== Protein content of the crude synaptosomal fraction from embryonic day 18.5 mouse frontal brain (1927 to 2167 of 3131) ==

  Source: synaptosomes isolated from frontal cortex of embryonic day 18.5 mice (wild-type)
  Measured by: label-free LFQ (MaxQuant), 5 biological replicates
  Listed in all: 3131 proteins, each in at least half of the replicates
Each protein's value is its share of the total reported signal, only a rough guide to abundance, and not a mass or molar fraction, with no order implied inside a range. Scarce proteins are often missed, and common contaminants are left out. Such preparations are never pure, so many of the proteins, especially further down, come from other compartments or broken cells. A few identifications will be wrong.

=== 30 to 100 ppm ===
  Abcb7 (Iron-sulfur clusters transporter ABCB7, mitochondrial) — usual location: mitochondrion
  Abhd11 (sn-1-specific diacylglycerol lipase ABHD11) — usual location: mitochondrion
  Abr (Active breakpoint cluster region-related protein) — usual location: cell projection and dendritic spine
  Acot1 (Acyl-coenzyme A thioesterase 1) — usual location: cytoplasm and cytosol
  Acsl4 (Long-chain-fatty-acid--CoA ligase 4) — usual location: mitochondrion and peroxisome
  Acyp1 (Acylphosphatase-1)
  Adck1 (AarF domain-containing protein kinase 1) — usual location: mitochondrion
  Adk (Adenosine kinase) — usual location: nucleus and cytoplasm
  Ahcyl1 (S-adenosylhomocysteine hydrolase-like protein 1) — usual location: endoplasmic reticulum and cytoplasm
  Aldh9a1 (4-trimethylaminobutyraldehyde dehydrogenase) — usual location: cytoplasm and cytosol
  Amer2 (APC membrane recruitment protein 2) — usual location: cell membrane
  Anxa7 (Annexin A7)
  Apip (Methylthioribulose-1-phosphate dehydratase) — usual location: cytoplasm
  Arf4 (ADP-ribosylation factor 4) — usual location: Golgi and membrane
  Arhgef12 (Rho guanine nucleotide exchange factor 12) — usual location: cytoplasm and membrane
  Armcx2 (Armadillo repeat-containing X-linked protein 2) — usual location: mitochondrion
  Arrb1 (Beta-arrestin-1) — usual location: cytoplasm and nucleus
  Arsa (Arylsulfatase A) — usual location: endoplasmic reticulum and lysosome
  Atg3 (Ubiquitin-like-conjugating enzyme ATG3) — usual location: cytoplasm
  Atl2 (Atlastin-2) — usual location: endoplasmic reticulum
  Atp13a1 (Endoplasmic reticulum transmembrane helix translocase) — usual location: endoplasmic reticulum
  Atp2c1 (Calcium-transporting ATPase type 2C member 1) — usual location: Golgi
  Auh (Methylglutaconyl-CoA hydratase, mitochondrial) — usual location: mitochondrion
  Bpnt1 (3'(2'),5'-bisphosphate nucleotidase 1)
  Brsk2 (Serine/threonine-protein kinase BRSK2) — usual location: cytoplasm and cytoskeleton
  Calb2 (Calretinin) — usual location: synapse and cell projection
  Camsap2 (Calmodulin-regulated spectrin-associated protein 2) — usual location: cytoplasm and cytoskeleton
  Ccdc124 (Coiled-coil domain-containing protein 124) — usual location: cytoplasm and cytoskeleton
  Cdc5l (Cell division cycle 5-like protein) — usual location: nucleus and cytoplasm
  Cep170b (Centrosomal protein of 170 kDa protein B) — usual location: cytoplasm and cytoskeleton
  Chtop (Chromatin target of PRMT1 protein) — usual location: nucleus and nucleolus
  Ciapin1 (Anamorsin) — usual location: cytoplasm and nucleus
  Clip3 (CAP-Gly domain-containing linker protein 3) — usual location: cell membrane and cytoplasm
  Cnot7 (CCR4-NOT transcription complex subunit 7) — usual location: nucleus and cytoplasm
  Cops5 (COP9 signalosome complex subunit 5) — usual location: cytoplasm and cytosol
  Coro2b (Coronin-2B) — usual location: cytoplasm and cytoskeleton
  Cpne2 (Copine-2) — usual location: cytoplasm and nucleus
  Cpne4 (Copine-4)
  Cpne6 (Copine-6) — usual location: cytoplasm and cell membrane
  Cryz (Quinone oxidoreductase) — usual location: cytoplasm
  Cul5 (Cullin-5) — usual location: nucleus
  Dctn5 (Dynactin subunit 5) — usual location: cytoplasm and cytoskeleton
  Ddx42 (ATP-dependent RNA helicase DDX42) — usual location: cytoplasm and nucleus
  Dguok (Deoxyguanosine kinase, mitochondrial) — usual location: mitochondrion and cytoplasm
  Dhx57 (Putative ATP-dependent RNA helicase DHX57)
  Dip2b (Disco-interacting protein 2 homolog B) — usual location: cell projection and dendrite
  Dnajb1 (DnaJ homolog subfamily B member 1) — usual location: cytoplasm and nucleus
  Dock11 (Dedicator of cytokinesis protein 11)
  Dpm1 (Dolichol-phosphate mannosyltransferase subunit 1) — usual location: endoplasmic reticulum
  Dut (Deoxyuridine 5'-triphosphate nucleotidohydrolase) — usual location: nucleus
  Eci1 (Enoyl-CoA delta isomerase 1, mitochondrial) — usual location: mitochondrion
  Eef1e1 (Eukaryotic translation elongation factor 1 epsilon-1) — usual location: cytoplasm and nucleus
  Efhd2 (EF-hand domain-containing protein D2) — usual location: membrane raft
  Eml1 (Echinoderm microtubule-associated protein-like 1) — usual location: cytoplasm and perinuclear region
  Eno2 (Gamma-enolase) — usual location: cytoplasm and cell membrane
  Exoc6b (Exocyst complex component 6B)
  Fahd1 (Oxaloacetate tautomerase FAHD1, mitochondrial) — usual location: mitochondrion and cytoplasm
  Fbxo41 (F-box only protein 41)
  Fgb (Fibrinogen beta chain) — usual location: secreted
  Fgg (Fibrinogen gamma chain) — usual location: secreted
  Gde1 (Glycerophosphodiester phosphodiesterase 1) — usual location: cell membrane and cytoplasmic vesicle membrane
  Gfus (GDP-L-fucose synthase)
  Gigyf2 (GRB10-interacting GYF protein 2)
  Gnl3 (Guanine nucleotide-binding protein-like 3) — usual location: nucleus and nucleolus
  Golt1b (Vesicle transport protein GOT1B) — usual location: Golgi
  Gps1 (COP9 signalosome complex subunit 1) — usual location: cytoplasm and nucleus
  Gramd4 (GRAM domain-containing protein 4) — usual location: mitochondrion and endoplasmic reticulum
  Grm3 (Metabotropic glutamate receptor 3) — usual location: cell membrane
  Grpel1 (GrpE protein homolog 1, mitochondrial) — usual location: mitochondrion
  Hibch (3-hydroxyisobutyryl-CoA hydrolase, mitochondrial) — usual location: mitochondrion
  Hspa4l (Heat shock 70 kDa protein 4L) — usual location: cytoplasm and nucleus
  Htra2 (Serine protease HTRA2, mitochondrial) — usual location: mitochondrion
  Ids (Iduronate 2-sulfatase) — usual location: lysosome
  Igfbp2 (Insulin-like growth factor-binding protein 2) — usual location: secreted
  Impdh1 (Inosine-5'-monophosphate dehydrogenase 1) — usual location: cytoplasm and nucleus
  Inpp4a (Inositol polyphosphate-4-phosphatase type I A) — usual location: early endosome membrane and recycling endosome membrane
  Irf2bpl (Probable E3 ubiquitin-protein ligase IRF2BPL) — usual location: nucleus
  Isca1 (Iron-sulfur cluster assembly 1 homolog, mitochondrial) — usual location: mitochondrion
  Isoc2a (Isochorismatase domain-containing protein 2A) — usual location: cytoplasm and nucleus
  Isyna1 (Inositol-3-phosphate synthase 1) — usual location: cytoplasm
  Kif3b (Kinesin-like protein KIF3B) — usual location: cytoplasm and cytoskeleton
  Lactb (Serine beta-lactamase-like protein LACTB, mitochondrial) — usual location: mitochondrion
  Larp4b (La-related protein 4B) — usual location: cytoplasm and cytosol
  Letmd1 (LETM1 domain-containing protein 1) — usual location: mitochondrion and nucleus
  Lima1 (LIM domain and actin-binding protein 1) — usual location: cytoplasm and cell junction
  Lonp2 (Lon protease homolog 2, peroxisomal) — usual location: peroxisome
  Lrp8 (Low-density lipoprotein receptor-related protein 8) — usual location: cell membrane and secreted
  Lsm14a (Protein LSM14 homolog A) — usual location: cytoplasm and p-body
  Macroh2a2 (Core histone macro-H2A.2) — usual location: nucleus and chromosome
  Madd (MAP kinase-activating death domain protein) — usual location: cell membrane and cytoplasm
  Maged2 (Melanoma-associated antigen D1)
  Magi2 (Membrane-associated guanylate kinase, WW and PDZ domain-containing protein 2) — usual location: cytoplasm and late endosome
  Man1b1 (Endoplasmic reticulum mannosyl-oligosaccharide 1,2-alpha-mannosidase) — usual location: endoplasmic reticulum
  Mat2b (Methionine adenosyltransferase 2 subunit beta)
  Mcm3 (DNA replication licensing factor MCM3) — usual location: nucleus and chromosome
  Mcm6 (DNA replication licensing factor MCM6) — usual location: nucleus and chromosome
  Mia3 (Transport and Golgi organization protein 1 homolog) — usual location: endoplasmic reticulum
  Mpi (Mannose-6-phosphate isomerase) — usual location: cytoplasm
  Mrpl15 (Large ribosomal subunit protein uL15m) — usual location: mitochondrion
  Mrpl23 (Large ribosomal subunit protein uL23m) — usual location: mitochondrion
  Mrpl37 (Large ribosomal subunit protein mL37) — usual location: mitochondrion
  Mrpl39 (Large ribosomal subunit protein mL39) — usual location: mitochondrion
  Mrpl45 (Large ribosomal subunit protein mL45) — usual location: mitochondrion
  Mrpl53 (Large ribosomal subunit protein mL53) — usual location: mitochondrion
  Mrpl9 (Large ribosomal subunit protein bL9m) — usual location: mitochondrion
  Mrps2 (Small ribosomal subunit protein uS2m) — usual location: mitochondrion
  Mrps27 (Small ribosomal subunit protein mS27) — usual location: cytoplasm and mitochondrion
  Mrps30 (Large ribosomal subunit protein mL65) — usual location: mitochondrion
  Mrps5 (Small ribosomal subunit protein uS5m) — usual location: mitochondrion
  Mrps9 (Small ribosomal subunit protein uS9m) — usual location: mitochondrion
  Msi1 (RNA-binding protein Musashi homolog 1) — usual location: cytoplasm and nucleus
  Mtcl2 (Microtubule cross-linking factor 2) — usual location: secreted and cytoplasm
  Mthfd1l (Monofunctional C1-tetrahydrofolate synthase, mitochondrial) — usual location: mitochondrion
  Myo6 (Unconventional myosin-VI) — usual location: Golgi and nucleus
  Mzt2 (Mitotic-spindle organizing protein 2) — usual location: cytoplasm and cytoskeleton
  Naa25 (N-alpha-acetyltransferase 25, NatB auxiliary subunit) — usual location: cytoplasm
  Nfu1 (NFU1 iron-sulfur cluster scaffold homolog, mitochondrial) — usual location: mitochondrion and cytoplasm
  Nit2 (Omega-amidase NIT2) — usual location: cytoplasm
  Nrdc (Nardilysin) — usual location: mitochondrion and cell projection
  Nrxn3 (Neurexin-3) — usual location: presynaptic cell membrane
  Nsg1 (Neuronal vesicle trafficking-associated protein 1) — usual location: membrane and Golgi
  Olfm1 (Noelin) — usual location: secreted and synapse
  Os9 (Protein OS-9) — usual location: endoplasmic reticulum
  Osbp (Oxysterol-binding protein 1) — usual location: cytoplasm and cytosol
  Pacc1 (Proton-activated chloride channel) — usual location: cell membrane
  Pag1 (Phosphoprotein associated with glycosphingolipid-enriched microdomains 1) — usual location: cell membrane
  Pals2 (Protein PALS2) — usual location: membrane
  Pcdh17 (Protocadherin 17)
  Pcdh7 (Protocadherin 7)
  Pde12 (2',5'-phosphodiesterase 12) — usual location: mitochondrion
  Pde6d (Retinal rod rhodopsin-sensitive cGMP 3',5'-cyclic phosphodiesterase subunit delta) — usual location: cytoplasm and cytosol
  Pdk1 ([Pyruvate dehydrogenase (acetyl-transferring)] kinase isozyme 1, mitochondrial) — usual location: mitochondrion
  Pdk3 ([Pyruvate dehydrogenase (acetyl-transferring)] kinase isozyme 3, mitochondrial) — usual location: mitochondrion
  Pex14 (Peroxisomal membrane protein PEX14) — usual location: peroxisome
  Phf24 (PHD finger protein 24)
  Pitpnb (Phosphatidylinositol transfer protein beta isoform) — usual location: Golgi and endoplasmic reticulum
  Plcg1 (1-phosphatidylinositol 4,5-bisphosphate phosphodiesterase gamma-1) — usual location: cell projection and lamellipodium
  Plppr1 (Phospholipid phosphatase-related protein type 1) — usual location: cell membrane and cell projection
  Plppr2 (Phospholipid phosphatase-related protein type 2) — usual location: membrane
  Plrg1 (Pleiotropic regulator 1) — usual location: nucleus
  Poldip3 (Polymerase delta-interacting protein 3) — usual location: nucleus and cytoplasm
  Ppfia3 (Liprin-alpha-3) — usual location: cytoplasm and cytoplasmic vesicle
  Ppm1a (Protein phosphatase 1A) — usual location: nucleus and cytoplasm
  Ppox (Protoporphyrinogen oxidase) — usual location: mitochondrion
  Ppp1r9a (Neurabin-1)
  Ppp2r5d (Serine/threonine-protein phosphatase 2A 56 kDa regulatory subunit)
  Ppt1 (Palmitoyl-protein thioesterase 1) — usual location: lysosome and secreted
  Prepl (Prolyl endopeptidase-like) — usual location: cytoplasm and cytosol
  Psd (PH and SEC7 domain-containing protein 1) — usual location: cell membrane and cell projection
  Psmd9 (26S proteasome non-ATPase regulatory subunit 9)
  Ptgfrn (Prostaglandin F2 receptor negative regulator) — usual location: endoplasmic reticulum and Golgi
  Ptk2 (Focal adhesion kinase 1) — usual location: cell junction and focal adhesion
  Ptpn11 (Tyrosine-protein phosphatase non-receptor type 11) — usual location: cytoplasm
  Ptpra (Receptor-type tyrosine-protein phosphatase alpha) — usual location: cell membrane and cell junction
  Qki (KH domain-containing RNA-binding protein QKI) — usual location: cytoplasm and nucleus
  Rab33a (Ras-related protein Rab-33A) — usual location: cell membrane
  Rab9a (Ras-related protein Rab-9A) — usual location: cell membrane and endoplasmic reticulum
  Rab9b (Ras-related protein Rab-9B) — usual location: cell membrane and cytoplasmic vesicle
  Rabep1 (Rab GTPase-binding effector protein 1) — usual location: cytoplasm and early endosome
  Raph1 (Ras association (RalGDS/AF-6) and pleckstrin homology domains 1)
  Rbbp7 (Histone-binding protein RBBP7) — usual location: nucleus
  Rbm25 (RNA-binding protein 25) — usual location: nucleus and cytoplasm
  Rcn1 (Reticulocalbin-1) — usual location: endoplasmic reticulum
  Rdh14 (Retinol dehydrogenase 14)
  Rmdn3 (Regulator of microtubule dynamics protein 3) — usual location: mitochondrion and cytoplasm
  Rnf114 (E3 ubiquitin-protein ligase RNF114) — usual location: cytoplasm and nucleus
  Rnh1 (Ribonuclease inhibitor) — usual location: cytoplasm and nucleus
  Rp2 (Protein XRP2) — usual location: cell membrane and cell projection
  Rps6ka5 (Ribosomal protein S6 kinase alpha-5) — usual location: nucleus
  Rraga/Rragb (Ras-related GTP-binding protein A) — usual location: cytoplasm and nucleus
  Rrm1 (Ribonucleoside-diphosphate reductase large subunit) — usual location: cytoplasm
  Rtn4rl2 (Reticulon-4 receptor-like 2) — usual location: cell membrane and membrane raft
  Sbf1 (Myotubularin-related protein 5) — usual location: cytoplasm and perinuclear region
  Scrib (Protein scribble homolog) — usual location: cell membrane and cell junction
  Sdf2l1 (Stromal cell-derived factor 2-like protein 1) — usual location: endoplasmic reticulum
  Sec23ip (SEC23-interacting protein) — usual location: cytoplasmic vesicle and copii-coated vesicle membrane
  Sec63 (Translocation protein SEC63 homolog) — usual location: endoplasmic reticulum
  Sel1l (Protein sel-1 homolog 1) — usual location: endoplasmic reticulum
  Selenoh (Selenoprotein H)
  Septin8 (Septin-8) — usual location: cytoplasm and cytoskeleton
  Sez6 (Seizure protein 6) — usual location: cell membrane and cell projection
  Sf3a3 (Splicing factor 3A subunit 3) — usual location: nucleus
  Sf3b3 (Splicing factor 3B subunit 3) — usual location: nucleus
  Sgip1 (SH3-containing GRB2-like protein 3-interacting protein 1) — usual location: membrane and clathrin-coated pit
  Sh3glb2 (Endophilin-B2) — usual location: cytoplasm
  Slc25a27 (Mitochondrial uncoupling protein 4) — usual location: mitochondrion and cell projection
  Slc39a6 (Zinc transporter ZIP6) — usual location: cell membrane and cell projection
  Sltm (SAFB-like transcription modulator) — usual location: nucleus
  Smc2 (Structural maintenance of chromosomes protein 2) — usual location: nucleus and cytoplasm
  Sms (Spermine synthase)
  Snrpd2 (Small nuclear ribonucleoprotein Sm D2) — usual location: cytoplasm and cytosol
  Snx5 (Sorting nexin-5) — usual location: endosome and early endosome
  Sorbs1 (Sorbin and SH3 domain-containing protein 1) — usual location: cell junction and adherens junction
  Spin1 (Spindlin-1) — usual location: nucleus and cytoplasm
  Sqle (Squalene monooxygenase) — usual location: microsome membrane and endoplasmic reticulum
  Sri (Sorcin) — usual location: cytoplasm and sarcoplasmic reticulum membrane
  Srp54 (Signal recognition particle subunit SRP54) — usual location: nucleus and cytoplasm
  Srp68 (Signal recognition particle subunit SRP68) — usual location: cytoplasm and nucleus
  Supv3l1 (ATP-dependent RNA helicase SUPV3L1, mitochondrial) — usual location: nucleus and mitochondrion
  Sv2a (Synaptic vesicle glycoprotein 2A) — usual location: presynapse and cytoplasmic vesicle
  Syn3 (Synapsin-3) — usual location: cytoplasmic vesicle and secretory vesicle
  Tacc2 (Transforming acidic coiled-coil-containing protein 2) — usual location: cytoplasm and nucleus
  Taco1 (Translational activator of cytochrome c oxidase 1) — usual location: mitochondrion
  Tanc2 (Protein TANC2) — usual location: cell projection and dendritic spine
  Tbca (Tubulin-specific chaperone A) — usual location: cytoplasm and cytoskeleton
  Tbck (TBC domain-containing protein kinase-like protein) — usual location: cytoplasm and cytoskeleton
  Tbl2 (Transducin beta-like protein 2)
  Tdrd3 (Tudor domain-containing protein 3) — usual location: cytoplasm and nucleus
  Tenm3 (Teneurin-3) — usual location: cell membrane and cell projection
  Tln1 (Talin-1) — usual location: cell projection and ruffle membrane
  Tmed2 (Transmembrane emp24 domain-containing protein 2) — usual location: cytoplasmic vesicle membrane and cytoplasmic vesicle
  Tmem126a (Transmembrane protein 126A) — usual location: mitochondrion
  Tmem181a (Transmembrane protein 181A)
  Tmem30a (Cell cycle control protein 50A) — usual location: membrane and cell membrane
  Tmem65 (Transmembrane protein 65) — usual location: cell membrane and mitochondrion
  Tmem9b (Transmembrane protein 9B) — usual location: lysosome and early endosome membrane
  Tnpo2 (Transportin-2) — usual location: cytoplasm and nucleus
  Tom1l2 (TOM1-like protein 2)
  Tpp1 (Tripeptidyl-peptidase 1) — usual location: lysosome and melanosome
  Tsc2 (Tuberin) — usual location: lysosome and cytoplasm
  Ttc1 (Tetratricopeptide repeat protein 1)
  Tuba4a (Tubulin alpha-4A chain) — usual location: cytoplasm and cytoskeleton
  Ube3a (Ubiquitin-protein ligase E3A) — usual location: cytoplasm and nucleus
  Ubxn4 (UBX domain-containing protein 4) — usual location: endoplasmic reticulum and nucleus
  Ubxn6 (UBX domain-containing protein 6) — usual location: cytoplasm and cytosol
  Ufc1 (Ubiquitin-fold modifier-conjugating enzyme 1)
  Umps (Uridine 5'-monophosphate synthase)
  Uqcc2 (Ubiquinol-cytochrome c reductase complex assembly factor 2) — usual location: mitochondrion
  Vamp7 (Vesicle-associated membrane protein 7) — usual location: cytoplasmic vesicle and secretory vesicle membrane
  Vps13c (Intermembrane lipid transfer protein VPS13C) — usual location: mitochondrion and lipid droplet
  Vps26a (Vacuolar protein sorting-associated protein 26A) — usual location: cytoplasm and endosome membrane
  Vps35l (VPS35 endosomal protein-sorting factor-like) — usual location: membrane and endosome
  Wbp2 (WW domain-binding protein 2) — usual location: cytoplasm and nucleus
  Wdr13 (WD repeat-containing protein 13) — usual location: nucleus
  Wdr48 (WD repeat-containing protein 48) — usual location: nucleus and cytoplasm
  Wdr6 (tRNA (34-2'-O)-methyltransferase regulator WDR6) — usual location: cytoplasm
  Xpo7 (Exportin-7) — usual location: cytoplasm and nucleus
  Ythdf1 (YTH domain-containing family protein 1) — usual location: cytoplasm and p-body
  Zc3h7b (Zinc finger CCCH type containing 7B)
  Znf428 (Zinc finger protein 428)
  Zyx (Zyxin) — usual location: cytoplasm and cytoskeleton